# Bltp1 – Bridge-like lipid transfer protein family member 1 in Mus musculus

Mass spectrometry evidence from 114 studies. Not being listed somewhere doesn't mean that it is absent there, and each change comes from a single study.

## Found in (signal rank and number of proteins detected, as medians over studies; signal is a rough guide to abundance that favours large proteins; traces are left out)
- RAW264.7 cells (Mus musculus with Streptococcus suis)	no. 700 of 2800 (1 study)
- thalamus	no. 1800 of 8800 (1 study)
- mini-oocytes	no. 1600 of 6000 (1 study)
- corpus callosum	no. 1400 of 4500 (1 study)
- cortical GFP-negative cells	no. 1400 of 3900 (2 studies, 1300 to 1400)
- peritoneal mast cells	no. 1700 of 4700 (1 study)
- cortical neurons	no. 2200 of 7300 (2 studies, 1300 to 3100)
- brain	no. 2000 of 6000 (14 studies, middle half 1600 to 3100)
- prefrontal cortex	no. 2100 of 6200 (3 studies, 1900 to 2500)
- peritoneal exudate cells	no. 2000 of 4700 (1 study)
- cerebral cortex	no. 2500 of 6600 (5 studies, 1200 to 3500)
- round spermatids	no. 2600 of 7000 (1 study)
- neural retina	no. 2400 of 5300 (1 study)
- spermatocytes	no. 2800 of 7000 (1 study)
- cytotoxic T cells	no. 2800 of 6600 (1 study)
- spinal cord	no. 3100 of 6900 (1 study)
- nucleus accumbens	no. 2700 of 5400 (1 study)
- primary neurons	no. 3600 of 9200 (1 study)
- retina	no. 3300 of 7500 (2 studies, 2600 to 4000)
- subcutaneous adipose tissue	no. 3600 of 8700 (1 study)
- hippocampus	no. 3000 of 5900 (14 studies, middle half 1400 to 3400)
- bone marrow	no. 3100 of 6200 (1 study)
- spermatogonia	no. 3400 of 7300 (1 study)
- colon epithelium (Mus musculus with Citrobacter rodentium)	no. 3200 of 6300 (1 study)
- glomeruli	no. 4000 of 9700 (1 study)
- visceral adipose tissue	no. 3800 of 8700 (1 study)
- testis	no. 3500 of 7200 (5 studies, 3100 to 5800)
- naive CD4+ T cells	no. 2800 of 4500 (1 study)
- striatum	no. 3500 of 7200 (4 studies, 720 to 4000)
- MH22a cells	no. 3400 of 6300 (1 study)
- embryonic fibroblasts	no. 3700 of 7300 (2 studies, 2700 to 4600)
- quadriceps muscle	no. 2700 of 4000 (1 study)
- olfactory bulb	no. 3100 of 5200 (2 studies, 2300 to 4000)
- brown adipose tissue	no. 3900 of 7900 (1 study)
- dentate gyrus	no. 3100 of 4700 (1 study)
- lung	no. 4000 of 7900 (4 studies, 1300 to 5800)
- microglia	no. 4200 of 8500 (2 studies, 3800 to 4600)
- cerebellum	no. 3700 of 6600 (5 studies, 2800 to 3900)
- hippocampal neurons	no. 4300 of 8000 (1 study)
- colon epithelial cells	no. 4200 of 7300 (2 studies, 3900 to 4400)
- bone marrow-derived macrophages	no. 4300 of 7800 (1 study)
- Th17 cells	no. 4000 of 6000 (1 study)
- MIN6 cells	no. 4700 of 8300 (1 study)
- brain endothelial cells	no. 4400 of 7200 (1 study)
- spinal cord macrophages	no. 4900 of 8400 (1 study)
- hypothalamus	no. 4300 of 6600 (2 studies, 3900 to 4700)
- large intestine	no. 4600 of 7300 (1 study)
- kidney glomerulus	no. 5200 of 8800 (1 study)
- Th2 cells	no. 4800 of 7200 (1 study)
- lymph node T cells	no. 4800 of 7000 (1 study)
- thoracic aorta	no. 5300 of 7900 (1 study)
- B cells	no. 5200 of 7500 (1 study)
- hepatoma cells	no. 5900 of 8600 (1 study)

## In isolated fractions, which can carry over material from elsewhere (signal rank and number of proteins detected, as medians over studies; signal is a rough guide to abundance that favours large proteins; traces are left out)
- brain, membranes	no. 240 of 3900 (1 study)
- brain and spinal cord, myelin	no. 510 of 4400 (1 study)
- dermal microvascular endothelial cells, extracellular vesicles	no. 450 of 3300 (1 study)
- cerebral cortex, synaptoneurosomes	no. 940 of 8600 (1 study)

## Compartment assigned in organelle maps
- plasma membrane	cortical neurons

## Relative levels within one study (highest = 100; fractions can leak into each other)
- brain 100, kidney 60, liver 45

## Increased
- anti-IgM + IL-4 (40 h) vs naive, in B cells purified from lymph nodes of adult C57BL/6 mice: quantified only in IgM + IL-4 (n=3)
- muscle-specific Taz knockout vs wild type, both on high-fat diet with fish oil, in gastrocnemius muscle of adult male mice: 1.8-fold (n=4)
- NPLC0393 vs no NPLC0393, both with CCl4, in liver of male C57BL/6 mice: 4.2-fold (n=3)
- bleomycin (21 days) vs PBS, in wild type, in lung of adult C57BL/6J mice: 1.6-fold (n=3)
- 4F mini-oocytes (day 21) vs in vivo fully grown oocytes, in oocyte-like cells (mini-oocytes) induced in culture from mouse embryonic stem cells vs fully grown oocytes collected from ovaries of mice: 6.1-fold (n=3)
- 8F mini-oocytes (day 21) vs in vivo fully grown oocytes, in oocyte-like cells (mini-oocytes) induced in culture from mouse embryonic stem cells vs fully grown oocytes collected from ovaries of mice: 3.2-fold (n=3)
- zygotene vs leptotene spermatocytes, in sorted male germ cells from mouse testis: 3.1-fold (n=3)
- early pachytene vs zygotene spermatocytes, in sorted male germ cells from mouse testis: 1.9-fold (n=3)

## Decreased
- CCl4 vs olive oil control, in liver of male C57BL/6 mice: 5.5-fold (n=3)
- Adh5 knockout vs wild type, both bleomycin-treated, in lung of adult C57BL/6J mice: 1.6-fold (n=3)

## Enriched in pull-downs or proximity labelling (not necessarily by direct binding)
- Anxa1-Cre APEX2 pull-down vs Cre-negative control, Lrrk2 G2019S vehicle, in streptavidin pull-downs of APEX2-biotinylated proteins from the striatum of adult mice with Anxa1-Cre-targeted dopamine axons: 260-fold (n=3)

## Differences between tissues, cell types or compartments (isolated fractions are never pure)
- GFP-positive interneurons vs GFP-negative cells, both from sham mice, in Mus musculus: 1.8-fold lower (n=6)
- kidney vs brain, in Mus musculus: 1.7-fold lower (n=2)
- liver vs brain, in Mus musculus: 2.2-fold lower (n=2)
- nucleus vs cytosol, in mouse neural stem cells: 2.1-fold lower (n=4)

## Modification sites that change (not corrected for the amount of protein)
- S1206 phosphorylation (A2AAE1): TrkC D240A;D242A knock-in vs wild type, in cortex of 4-6 week-old mice: 1.3-fold higher (n=4)
- S1252 phosphorylation (A2AAE1): Ybx1 shRNA knockdown vs non-targeting shRNA, in mouse Ba/F3 pro-B cells expressing JAK2 V617F: 1.7-fold lower (n=4)
- S1301 phosphorylation (A2AAE1): high KCl (56 mM, 5 min) vs low KCl (5.6 mM, 5 min), in cultured hippocampal neurons from mouse embryos (DIV21): 1.4-fold lower (n=4)
- S1301+S1305 phosphorylation (A2AAE1): TrkC D240A;D242A knock-in vs wild type, in hippocampus of 4-week-old mice: 1.3-fold higher (n=4)
- S1305 phosphorylation (A2AAE1): HBSS starvation (1 h) vs fed DMEM, in ULK1-re-expressing cells, in ULK1/ULK2 double knockout mouse embryonic fibroblasts: 1.5-fold lower (n=5)
- S1305 phosphorylation (A2AAE1): high KCl (56 mM, 5 min) vs low KCl (5.6 mM, 5 min), in cultured hippocampal neurons from mouse embryos (DIV21): 1.4-fold lower (n=4)
- S1305 phosphorylation (A2AAE1): 32 °C vs 37 °C, both in 350 mOsm/l medium, in quiescent primary lung fibroblasts from mice, grown to confluence in culture: 1.7-fold lower (n=2)
- S1320+S1323 phosphorylation (A2AAE1): TrkC D240A;D242A knock-in vs wild type, in cortex of 4-6 week-old mice: 1.9-fold higher (n=4)
- S1320+S1323 phosphorylation (A2AAE1): TrkC D240A;D242A knock-in vs wild type, in hippocampus of 4-week-old mice: 1.6-fold higher (n=4)
- S1355 phosphorylation (A2AAE1): insulin stimulation vs no insulin, both untreated, in 3T3-L1 adipocytes differentiated in culture from fibroblasts: 2-fold higher (n=4)
- S1355 phosphorylation (A2AAE1): insulin (100 nM, 10 min) vs no insulin, in dexamethasone-treated cells, in mouse 3T3-L1 adipocytes differentiated in culture: 2-fold higher (n=4)
- S1432 and/or S1436 phosphorylation (A2AAE1): JAK2 V617F vs wild-type JAK2, both untreated, in mouse Ba/F3 pro-B cells expressing JAK2: 1.7-fold higher (n=4)
- S1432 and/or S1436 phosphorylation (A2AAE1): EPO vs untreated, wild-type JAK2, in mouse Ba/F3 pro-B cells expressing JAK2: quantified only in WT untreated (n=4)
- S2661 phosphorylation (A2AAE1): TrkC D240A;D242A knock-in vs wild type, in cortex of 4-6 week-old mice: 1.4-fold higher (n=4)
- S2726 phosphorylation (A2AAE1): human ULK1 re-expression vs vector control, both starved in HBSS, in ULK1/ULK2 double knockout mouse embryonic fibroblasts: 4.7-fold higher (n=5)
- S2755 phosphorylation (A2AAE1): ruxolitinib and EPO vs EPO alone, wild-type JAK2, in mouse Ba/F3 pro-B cells expressing JAK2: quantified only in WT EPO (n=4)
- S2755 phosphorylation (A2AAE1): etoposide (0.5 µM, 4 h) vs untreated, in mouse embryonic stem cells grown in SILAC medium: 1.7-fold higher (n=2)
- S2755 phosphorylation (A2AAE1): ErbB2 knock-in with ERRα knockout vs wild type, in hearts of 15-week-old male FVB mice: quantified only in KI:KO (n=5)
- S2755 phosphorylation (A2AAE1): long-acting glucagon analogue vs vehicle, chow diet, in liver of mice: 1.7-fold higher (n=4)
- S2755 phosphorylation (A2AAE1): low dose SKF vs vehicle, in striatum of mice: 3.9-fold lower (n=4)
- S3619 phosphorylation (A2AAE1): JAK2 V617F vs wild-type JAK2, both untreated, in mouse Ba/F3 pro-B cells expressing JAK2: quantified only in WT untreated (n=4)
- S3619 phosphorylation (A2AAE1): EPO vs untreated, wild-type JAK2, in mouse Ba/F3 pro-B cells expressing JAK2: 2.1-fold higher (n=4)
- S3619 phosphorylation (A2AAE1): ruxolitinib and EPO vs EPO alone, wild-type JAK2, in mouse Ba/F3 pro-B cells expressing JAK2: 3.2-fold lower (n=4)
- S3653 phosphorylation (A2AAE1): insulin stimulation vs no insulin, both untreated, in 3T3-L1 adipocytes differentiated in culture from fibroblasts: quantified only in control insulin (n=4)
- S3653 phosphorylation (A2AAE1): insulin (100 nM, 10 min) vs no insulin, in control cells, in mouse 3T3-L1 adipocytes differentiated in culture: 11-fold higher (n=6)
- S3653 phosphorylation (A2AAE1): insulin (100 nM, 10 min) vs no insulin, in dexamethasone-treated cells, in mouse 3T3-L1 adipocytes differentiated in culture: quantified only in dex insulin (n=4)
- S3653 phosphorylation (A2AAE1): chronic insulin vs untreated, both insulin-stimulated, in mouse 3T3-L1 adipocytes differentiated in culture: 2.6-fold lower (n=4)
- S3653 phosphorylation (A2AAE1): TNF vs untreated, both insulin-stimulated, in mouse 3T3-L1 adipocytes differentiated in culture: 1.7-fold lower (n=4)
- S3653 phosphorylation (A2AAE1): antimycin A vs untreated, both insulin-stimulated, in mouse 3T3-L1 adipocytes differentiated in culture: 1.6-fold lower (n=4)
- S3653 phosphorylation (A2AAE1): EPO vs untreated, wild-type JAK2, in mouse Ba/F3 pro-B cells expressing JAK2: 2.3-fold higher (n=4)
- S3653 phosphorylation (A2AAE1): 4OHT induction of cRAF-ErT2 (2 h) vs non-induced, both with DMSO, in Erk1-knockout, Erk2-null mouse embryonic stem cells expressing analogue-sensitive Erk2 Q103A and inducible cRAF-ErT2: 2-fold higher (n=3)
- S3653 phosphorylation (A2AAE1): 1-NM-PP1 vs DMSO pretreatment, both with 4OHT induction, in Erk1-knockout, Erk2-null mouse embryonic stem cells expressing analogue-sensitive Erk2 Q103A and inducible cRAF-ErT2: 1.8-fold lower (n=3)
- S3653 phosphorylation (A2AAE1): 32 °C vs 37 °C, both in 350 mOsm/l medium, in quiescent primary lung fibroblasts from mice, grown to confluence in culture: 2-fold lower (n=2)
- S3835 phosphorylation (A2AAE1): Ybx1 shRNA knockdown vs non-targeting shRNA, in mouse Ba/F3 pro-B cells expressing JAK2 V617F: 3.4-fold higher (n=4)
- S3894 phosphorylation (A2AAE1): JAK2 V617F vs wild-type JAK2, both untreated, in mouse Ba/F3 pro-B cells expressing JAK2: quantified only in V617F untreated (n=4)
- S4124 phosphorylation (A2AAE1): cisplatin (5 µM, 4 h) vs untreated, in mouse embryonic stem cells grown in SILAC medium: 4.4-fold lower (n=6)
- S4124 phosphorylation (A2AAE1): etoposide (0.5 µM, 4 h) vs untreated, in mouse embryonic stem cells grown in SILAC medium: 3.8-fold lower (n=2)
- S4369 phosphorylation (A2AAE1): 32 °C vs 37 °C, both in 350 mOsm/l medium, in quiescent primary lung fibroblasts from mice, grown to confluence in culture: 2.1-fold lower (n=2)
- S4539 phosphorylation (A2AAE1): human ULK1 re-expression vs vector control, both starved in HBSS, in ULK1/ULK2 double knockout mouse embryonic fibroblasts: 3.6-fold higher (n=5)
- S4539 phosphorylation (A2AAE1): high KCl (56 mM, 5 min) vs low KCl (5.6 mM, 5 min), in cultured hippocampal neurons from mouse embryos (DIV21): 2-fold higher (n=4)
- T3996 phosphorylation (A2AAE1): long-acting glucagon analogue vs vehicle, chow diet, in liver of mice: 1.9-fold higher (n=4)